## lss, Terpene cyclase/mutase family member in Danio rerio

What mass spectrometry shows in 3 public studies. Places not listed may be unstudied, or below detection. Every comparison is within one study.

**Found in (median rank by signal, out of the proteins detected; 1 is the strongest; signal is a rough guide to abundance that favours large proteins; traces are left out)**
PAC2 cells: #1900 of 6400 (1 study)
sperm: #1800 of 4700 (1 study)
liver: #3600 of 5200 (1 study)

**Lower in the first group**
zebrafish PAC2 embryonic cell line cultured cells; day 14 (stationary phase) vs day 8 (exponential phase): 1.8× (n=4)
zebrafish PAC2 embryonic cell line cultured cells; day 28 (late stationary phase) vs day 4 (early exponential phase): 3.5× (n=3)
zebrafish PAC2 embryonic cell line cultured cells; day 18 (early stationary phase) vs day 7 (mid-exponential phase): 3× (n=3)